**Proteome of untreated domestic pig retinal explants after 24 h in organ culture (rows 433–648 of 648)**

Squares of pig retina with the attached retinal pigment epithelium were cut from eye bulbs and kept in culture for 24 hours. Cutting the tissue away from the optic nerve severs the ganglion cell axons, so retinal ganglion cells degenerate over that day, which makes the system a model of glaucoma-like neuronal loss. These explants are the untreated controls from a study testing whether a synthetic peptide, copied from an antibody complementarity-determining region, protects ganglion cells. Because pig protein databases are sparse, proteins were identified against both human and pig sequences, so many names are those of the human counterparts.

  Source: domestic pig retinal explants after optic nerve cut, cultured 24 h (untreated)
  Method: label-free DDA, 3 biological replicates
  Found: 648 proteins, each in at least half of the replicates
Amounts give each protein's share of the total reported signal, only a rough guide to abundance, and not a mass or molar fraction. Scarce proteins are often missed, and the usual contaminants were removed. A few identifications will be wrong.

  Proteasome subunit beta type-3 (PSMB3) [P49720]: 0.017%
  RNA binding motif protein, X-linked-like-1 (RBMXL1/RBMX/RBMXL2/…) [Q96E39]: 0.017%
  Dihydrolipoyllysine-residue acetyltransferase component of pyruvate dehydrogenase complex, mitochondrial (DLAT) [P10515]: 0.017%
  Endoplasmic reticulum resident protein 44 (ERP44) [Q9BS26]: 0.017%
  Charged multivesicular body protein 4b (CHMP4B) [Q9H444]: 0.017%
  Purine nucleoside phosphorylase (PNP) [P00491]: 0.017%
  Ras-related protein Rab-7a (RAB7A) [P51149]: 0.017%
  Microtubule-associated protein RP/EB family member 3 (MAPRE3) [Q9UPY8]: 0.017%
  Isocitrate dehydrogenase [NAD] subunit beta, mitochondrial (IDH3B) [O43837]: 0.017%
  Small ribosomal subunit protein eS8 (RPS8) [P62241]: 0.017%
  Complexin-3 (CPLX3) [Q8WVH0]: 0.016%
  Dolichyl-diphosphooligosaccharide--protein glycosyltransferase subunit 2 (RPN2) [Q9GL01] from Sus scrofa: 0.016%
  Palmitoyl-protein thioesterase 1 (PPT1) [P50897]: 0.016%
  Mitotic checkpoint protein BUB3 (BUB3) [O43684]: 0.016%
  Nucleosome assembly protein 1-like 1 (NAP1L1) [P55209]: 0.016%
  Ribonuclease inhibitor (RNH1) [P10775] from Sus scrofa: 0.016%
  Eukaryotic translation initiation factor 5A-1 (EIF5A/EIF5A2/EIF5AL1) [P63241]: 0.016%
  Low molecular weight phosphotyrosine protein phosphatase (ACP1) [P81693] from Sus scrofa: 0.016%
  S-adenosylmethionine synthase isoform type-2 (MAT2A) [P31153]: 0.016%
  Carbonyl reductase [NADPH] 1 (CBR1) [P16152] from Sus scrofa: 0.016%
  Exportin-1 (XPO1) [O14980]: 0.016%
  Cytoplasmic dynein 1 heavy chain 1 (DYNC1H1) [Q14204]: 0.015%
  Clathrin light chain B (CLTB) [P09497]: 0.015%
  Translin (TSN) [Q15631]: 0.015%
  NADH-ubiquinone oxidoreductase 75 kDa subunit, mitochondrial (NDUFS1) [P28331]: 0.015%
  Serine/arginine-rich splicing factor 2 (SRSF2) [Q06A98] from Sus scrofa: 0.015%
  F-actin-capping protein subunit beta (CAPZB) [P47756] from Sus scrofa: 0.015%
  DnaJ homolog subfamily A member 1 (DNAJA1) [P31689]: 0.015%
  Pyruvate carboxylase, mitochondrial (PC) [P11498]: 0.015%
  Importin-7 (IPO7) [O95373]: 0.015%
  Septin-11 (SEPTIN11) [Q9NVA2]: 0.015%
  Ras-related protein Rab-18 (RAB18) [Q9NP72]: 0.015%
  Retinal rod rhodopsin-sensitive cGMP 3',5'-cyclic phosphodiesterase subunit delta (PDE6D) [O43924]: 0.015%, detected in 2 of 3
  Actin-related protein 3 (ACTR3) [P61158]: 0.015%
  Importin subunit beta-1 (KPNB1) [Q14974]: 0.015%
  Proteasome subunit beta type-5 (PSMB5) [P28074]: 0.015%
  Casein kinase II subunit alpha (CSNK2A1/CSNK2A3) [P68400]: 0.015%
  Threonine--tRNA ligase 1, cytoplasmic (TARS1) [P26639]: 0.015%
  Caprin-1 (CAPRIN1) [Q14444]: 0.014%
  Monoacylglycerol lipase ABHD6 (ABHD6) [Q9BV23]: 0.014%
  V-type proton ATPase subunit C 1 (ATP6V1C1) [P21283]: 0.014%
  Filamin-A (FLNA) [P21333]: 0.014%
  Alpha-aminoadipic semialdehyde dehydrogenase (ALDH7A1) [P49419]: 0.014%
  Interleukin enhancer-binding factor 3 (ILF3) [Q12906]: 0.014%
  Large ribosomal subunit protein uL14 (RPL23) [P62831] from Sus scrofa: 0.014%
  Large ribosomal subunit protein uL18 (RPL5) [P46777] from Sus scrofa: 0.014%
  Protein canopy homolog 2 (CNPY2) [Q9Y2B0]: 0.014%
  Ankyrin-2 (ANK2) [Q01484]: 0.014%
  Cofilin-2 (CFL2) [Q9Y281] from Sus scrofa: 0.014%
  Sarcoplasmic/endoplasmic reticulum calcium ATPase 2 (ATP2A2) [P16615] from Sus scrofa: 0.014%
  THO complex subunit 4 (ALYREF) [Q86V81]: 0.014%
  Vesicle-associated membrane protein-associated protein A (VAPA) [Q9P0L0]: 0.014%
  Transgelin (TAGLN) [Q01995]: 0.014%, detected in 2 of 3
  Transportin-1 (TNPO1) [Q92973]: 0.014%
  C-terminal-binding protein 2 (CTBP2) [P56545]: 0.014%, detected in 2 of 3
  UTP--glucose-1-phosphate uridylyltransferase (UGP2) [Q16851] from Sus scrofa: 0.014%
  Ras-related protein Rab-1A (RAB1A/RAB1B) [Q52NJ2] from Sus scrofa: 0.014%
  Proteasome activator complex subunit 1 (PSME1) [Q64L94] from Sus scrofa: 0.014%
  AP-2 complex subunit mu (AP2M1) [Q96CW1]: 0.014%
  Glucosidase 2 subunit beta (PRKCSH) [P14314]: 0.014%, detected in 2 of 3
  Protein FAM98B (FAM98B) [Q52LJ0]: 0.014%
  Ubiquitin thioesterase OTUB1 (OTUB1) [Q96FW1]: 0.013%
  Large ribosomal subunit protein eL14 (RPL14) [A1XQU3] from Sus scrofa: 0.013%
  Small ribosomal subunit protein uS10 (RPS20) [P60866] from Sus scrofa: 0.013%, detected in 2 of 3
  Eukaryotic translation initiation factor 2 subunit 3 (EIF2S3/EIF2S3B) [P41091]: 0.013%
  Glycerol-3-phosphate dehydrogenase, mitochondrial (GPD2) [P43304]: 0.013%, detected in 2 of 3
  Thimet oligopeptidase (THOP1) [P47788] from Sus scrofa: 0.013%
  Hypoxia up-regulated protein 1 (HYOU1) [Q9Y4L1]: 0.013%
  Platelet-activating factor acetylhydrolase IB subunit alpha2 (PAFAH1B2) [P68402]: 0.013%
  Cytosolic acyl coenzyme A thioester hydrolase (ACOT7) [O00154]: 0.013%
  Synaptic vesicle membrane protein VAT-1 homolog-like (VAT1L) [Q9HCJ6]: 0.013%
  Protein arginine N-methyltransferase 1 (PRMT1) [Q99873]: 0.013%
  Disks large homolog 4 (DLG4) [P78352]: 0.013%
  Protein NDRG2 (NDRG2) [Q9UN36]: 0.013%
  Dynactin subunit 1 (DCTN1) [Q14203]: 0.013%
  Neuroplastin (NPTN) [Q9Y639]: 0.013%, detected in 2 of 3
  Cytosolic non-specific dipeptidase (CNDP2) [Q96KP4]: 0.013%, detected in 2 of 3
  RuvB-like 2 (RUVBL2) [Q9Y230]: 0.013%
  Transcription elongation factor A protein 1 (TCEA1/TCEA2) [P23193]: 0.013%
  RNA transcription, translation and transport factor protein (RTRAF) [Q9Y224]: 0.013%
  Protein phosphatase 1A (PPM1A) [P35813]: 0.013%
  Heterogeneous nuclear ribonucleoprotein A3 (HNRNPA3) [P51991]: 0.013%
  NADH dehydrogenase [ubiquinone] flavoprotein 1, mitochondrial (NDUFV1) [P49821]: 0.012%
  NSFL1 cofactor p47 (NSFL1C) [Q9UNZ2]: 0.012%
  Very-long-chain (3R)-3-hydroxyacyl-CoA dehydratase 3 (HACD3) [Q9P035]: 0.012%
  26S proteasome regulatory subunit 10B (PSMC6) [P62333]: 0.012%
  26S proteasome non-ATPase regulatory subunit 3 (PSMD3) [O43242]: 0.012%
  Stathmin (STMN1) [Q6DUB7] from Sus scrofa: 0.012%
  Eukaryotic translation initiation factor 4H (EIF4H) [Q15056]: 0.012%
  Isovaleryl-CoA dehydrogenase, mitochondrial (IVD) [P26440]: 0.012%
  Serine/arginine-rich splicing factor 1 (SRSF1) [Q3YLA6] from Sus scrofa: 0.012%
  Gamma-adducin (ADD3) [Q9UEY8]: 0.012%
  Glycogenin-1 (GYG1) [P46976]: 0.012%
  Myc box-dependent-interacting protein 1 (BIN1) [O00499]: 0.012%, detected in 2 of 3
  Sodium- and chloride-dependent GABA transporter 1 (SLC6A1) [P30531]: 0.012%, detected in 2 of 3
  Lamin-B1 (LMNB1) [P20700]: 0.012%
  Phosphatidylinositol transfer protein alpha isoform (PITPNA) [Q00169]: 0.012%
  Glia maturation factor beta (GMFB) [P60983]: 0.011%
  DnaJ homolog subfamily A member 2 (DNAJA2) [O60884]: 0.011%
  Disks large homolog 2 (DLG2/DLG1) [Q15700]: 0.011%
  RuvB-like 1 (RUVBL1) [Q9Y265]: 0.011%
  Ras-related protein Rab-3C (RAB3C) [Q96E17]: 0.011%
  Glycogen debranching enzyme (AGL) [P35573]: 0.011%
  Cystatin-B (CSTB) [Q29290] from Sus scrofa: 0.011%
  Acylamino-acid-releasing enzyme (APEH) [P19205] from Sus scrofa: 0.011%
  26S proteasome non-ATPase regulatory subunit 7 (PSMD7) [P51665]: 0.011%
  m7GpppX diphosphatase (DCPS) [Q8MIZ3] from Sus scrofa: 0.011%
  Glycine cleavage system H protein, mitochondrial (GCSH) [P23434]: 0.011%
  V-type proton ATPase subunit G 2 (ATP6V1G2) [Q9TSV6] from Sus scrofa: 0.011%
  Mitochondrial import receptor subunit TOM70 (TOMM70) [O94826]: 0.011%
  Glutamine amidotransferase-like class 1 domain-containing protein 3, mitochondrial (GATD3) [P0DPI2]: 0.011%, detected in 2 of 3
  Tumor protein D52 (TPD52) [P55327]: 0.011%
  Band 4.1-like protein 3 (EPB41L3) [Q9Y2J2]: 0.011%
  Xaa-Pro aminopeptidase 1 (XPNPEP1) [Q9NQW7]: 0.01%, detected in 2 of 3
  RNA-binding protein Musashi homolog 2 (MSI2) [Q96DH6]: 0.01%
  Kinesin-1 heavy chain (KIF5B) [P33176]: 0.01%
  Probable ATP-dependent RNA helicase DDX6 (DDX6) [P26196]: 0.01%
  Cytochrome c oxidase subunit 2 (MT-CO2) [P50667] from Sus scrofa: 0.01%
  Ras-related protein Rap-1b (RAP1B/RAP1BL) [P61224]: 0.01%
  Protein phosphatase methylesterase 1 (PPME1) [Q9Y570]: 0.01%
  Dynamin-3 (DNM3) [Q9UQ16]: 0.01%
  Dynamin-1-like protein (DNM1L) [O00429]: 0.01%
  Guanine nucleotide-binding protein G(s) subunit alpha isoforms short (GNAS) [P63092] from Sus scrofa: 0.0099%, detected in 2 of 3
  Sodium/potassium-transporting ATPase subunit alpha-2 (ATP1A2) [P50993]: 0.0098%
  ATP-dependent RNA helicase A (DHX9) [Q08211]: 0.0098%
  Catenin alpha-1 (CTNNA1/CTNNA2) [P35221]: 0.0096%
  NADH dehydrogenase [ubiquinone] flavoprotein 2, mitochondrial (NDUFV2) [P19404]: 0.0095%
  ERO1-like protein alpha (ERO1A) [Q96HE7] from Sus scrofa: 0.0095%
  Neuronal growth regulator 1 (NEGR1) [Q7Z3B1]: 0.0094%
  26S proteasome regulatory subunit 8 (PSMC5) [P62197] from Sus scrofa: 0.0094%
  Alanine--tRNA ligase, cytoplasmic (AARS1) [P49588]: 0.0094%
  Mitochondrial import inner membrane translocase subunit Tim8 A (TIMM8A) [O60220]: 0.0094%
  Paraspeckle component 1 (PSPC1) [Q8WXF1]: 0.0094%, detected in 2 of 3
  DAZ-associated protein 1 (DAZAP1) [Q96EP5]: 0.0093%
  COP9 signalosome complex subunit 4 (COPS4) [Q9BT78] from Sus scrofa: 0.0092%
  Neuronal-specific septin-3 (SEPTIN3) [Q9UH03]: 0.0091%
  26S proteasome regulatory subunit 4 (PSMC1) [P62191]: 0.0091%
  Electrogenic aspartate/glutamate antiporter SLC25A12, mitochondrial (SLC25A12) [O75746]: 0.0091%
  Exportin-2 (CSE1L) [P55060]: 0.0091%
  Large ribosomal subunit protein uL6 (RPL9) [P32969]: 0.009%
  Very-long-chain enoyl-CoA reductase (TECR) [Q9NZ01]: 0.009%
  RNA-binding protein Musashi homolog 1 (MSI1) [O43347]: 0.009%
  Small ribosomal subunit protein eS1 (RPS3A) [P61247]: 0.009%, detected in 2 of 3
  U6 snRNA-associated Sm-like protein LSm2 (LSM2) [Q9Y333]: 0.0089%
  Amine oxidase [flavin-containing] B (MAOB) [Q6PLK3] from Sus scrofa: 0.0089%
  Actin-related protein 2 (ACTR2) [P61160]: 0.0088%
  Dolichyl-diphosphooligosaccharide--protein glycosyltransferase subunit 1 (RPN1) [Q9GMB0] from Sus scrofa: 0.0086%
  Ras-related protein Rab-10 (RAB10) [P61026]: 0.0086%, detected in 2 of 3
  Phosphoribosyl pyrophosphate synthase-associated protein 1 (PRPSAP1) [Q14558]: 0.0085%
  Tropomyosin alpha-3 chain (TPM3) [A1XQV4] from Sus scrofa: 0.0085%, detected in 2 of 3
  Adenylate kinase 2, mitochondrial (AK2) [P54819]: 0.0084%, detected in 2 of 3
  Beta-adducin (ADD2) [P35612]: 0.0084%
  Ubiquitin carboxyl-terminal hydrolase 7 (USP7) [Q93009]: 0.0083%
  Fatty acid synthase (FASN) [P49327]: 0.0082%
  RNA-binding protein 39 (RBM39) [Q14498]: 0.0082%
  Sideroflexin-1 (SFXN1) [A5A761] from Sus scrofa: 0.0082%, detected in 2 of 3
  Neurochondrin (NCDN) [Q9UBB6]: 0.008%
  Neurocalcin-delta (NCALD) [P61601]: 0.008%
  Vinculin (VCL) [P18206] from Sus scrofa: 0.008%, detected in 2 of 3
  Chloride intracellular channel protein 4 (CLIC4) [Q9Y696]: 0.008%, detected in 2 of 3
  Cytochrome c1, heme protein, mitochondrial (CYC1) [P08574]: 0.0079%
  Cullin-3 (CUL3) [Q13618]: 0.0078%
  Serotransferrin (TF) [P09571] from Sus scrofa: 0.0078%, detected in 2 of 3
  ATP-citrate synthase (ACLY) [P53396]: 0.0076%
  Plectin (PLEC) [Q15149]: 0.0076%
  Talin-2 (TLN2) [Q9Y4G6]: 0.0075%
  COP9 signalosome complex subunit 6 (COPS6) [A7TX81] from Sus scrofa: 0.0074%
  Fatty acid-binding protein, heart (FABP3) [P05413]: 0.0073%
  Programmed cell death 6-interacting protein (PDCD6IP) [Q8WUM4]: 0.0072%
  Paralemmin-1 (PALM) [Q2MJV8] from Sus scrofa: 0.0072%
  Regulation of nuclear pre-mRNA domain-containing protein 1B (RPRD1B) [Q9NQG5]: 0.0072%
  SUMO-activating enzyme subunit 2 (UBA2) [Q9UBT2]: 0.0071%, detected in 2 of 3
  Large ribosomal subunit protein eL6 (RPL6) [Q2YGT9] from Sus scrofa: 0.007%, detected in 2 of 3
  Transmembrane emp24 domain-containing protein 9 (TMED9) [Q9BVK6]: 0.007%, detected in 2 of 3
  Phytanoyl-CoA dioxygenase domain-containing protein 1 (PHYHD1) [Q5SRE7]: 0.0068%
  Gephyrin (GPHN) [Q9NQX3]: 0.0068%, detected in 2 of 3
  Phenylalanine--tRNA ligase beta subunit (FARSB) [Q9NSD9]: 0.0068%
  Rhodopsin kinase GRK7 (GRK7) [Q8WP15] from Sus scrofa: 0.0067%, detected in 2 of 3
  Splicing factor U2AF 65 kDa subunit (U2AF2) [P26368]: 0.0067%, detected in 2 of 3
  Succinate--CoA ligase [GDP-forming] subunit beta, mitochondrial (SUCLG2) [Q96I99] from Sus scrofa: 0.0067%
  Annexin A6 (ANXA6) [P08133]: 0.0066%
  Hsp90 co-chaperone Cdc37 (CDC37) [Q16543]: 0.0066%, detected in 2 of 3
  Apolipoprotein A-I (APOA1) [P18648] from Sus scrofa: 0.0065%, detected in 2 of 3
  Mesencephalic astrocyte-derived neurotrophic factor (MANF) [P55145]: 0.0064%
  Polypyrimidine tract-binding protein 2 (PTBP2) [Q9UKA9]: 0.0064%
  Neurotrimin (NTM) [Q9P121]: 0.0064%
  26S proteasome regulatory subunit 6A (PSMC3) [P17980]: 0.0062%
  Poly(U)-binding-splicing factor PUF60 (PUF60) [Q9UHX1]: 0.0062%
  Iron-sulfur cluster assembly 2 homolog, mitochondrial (ISCA2) [Q86U28]: 0.0058%
  Chromobox protein homolog 1 (CBX1) [P83916]: 0.0058%, detected in 2 of 3
  Ubiquitin carboxyl-terminal hydrolase 5 (USP5) [P45974]: 0.0056%
  Coatomer subunit alpha (COPA) [P53621]: 0.0055%
  Heat shock 70 kDa protein 12A (HSPA12A/HSPA12B) [O43301]: 0.0054%
  SERPINE1 mRNA-binding protein 1 (SERBP1) [Q8NC51]: 0.0053%, detected in 2 of 3
  Transmembrane emp24 domain-containing protein 2 (TMED2) [Q15363]: 0.0051%
  Prohibitin 1 (PHB1) [P35232]: 0.0049%
  AP-1 complex subunit gamma-1 (AP1G1) [O43747]: 0.0049%
  Small ribosomal subunit protein eS6 (RPS6) [P62753]: 0.0048%, detected in 2 of 3
  DnaJ homolog subfamily B member 1 (DNAJB1) [P25685]: 0.0046%, detected in 2 of 3
  Small acidic protein (SMAP) [O00193]: 0.0045%, detected in 2 of 3
  Drebrin-like protein (DBNL) [Q9UJU6]: 0.0044%, detected in 2 of 3
  DCC-interacting protein 13-alpha (APPL1) [Q9UKG1]: 0.0043%, detected in 2 of 3
  Alpha-actinin-1 (ACTN1/ACTN2) [P12814]: 0.0043%, detected in 2 of 3
  Kinectin (KTN1) [Q86UP2]: 0.0041%
  NHP2-like protein 1 (SNU13) [P55769]: 0.0041%, detected in 2 of 3
  Long-chain specific acyl-CoA dehydrogenase, mitochondrial (ACADL) [P79274] from Sus scrofa: 0.004%, detected in 2 of 3
  Synaptojanin-1 (SYNJ1) [O43426]: 0.004%, detected in 2 of 3
  AP-1 complex subunit mu-1 (AP1M1) [Q9BXS5]: 0.0038%, detected in 2 of 3
  Contactin-1 (CNTN1) [Q12860]: 0.0038%, detected in 2 of 3
  Voltage-dependent calcium channel subunit alpha-2/delta-2 (CACNA2D2) [Q9NY47]: 0.0038%
  ATP-dependent RNA helicase DDX3Y (DDX3Y/DDX3X) [O15523]: 0.0037%, detected in 2 of 3
  Coronin-1B (CORO1B) [Q9BR76]: 0.0033%, detected in 2 of 3
  Cysteine and histidine-rich domain-containing protein 1 (CHORDC1) [A9YUB1] from Sus scrofa: 0.0033%, detected in 2 of 3
  ADP-ribosylation factor 6 (ARF6) [Q007T5] from Sus scrofa: 0.0032%, detected in 2 of 3
  Nucleoprotein TPR (TPR) [P12270]: 0.0029%, detected in 2 of 3
  Luc7-like protein 3 (LUC7L3) [O95232]: 0.0027%, detected in 2 of 3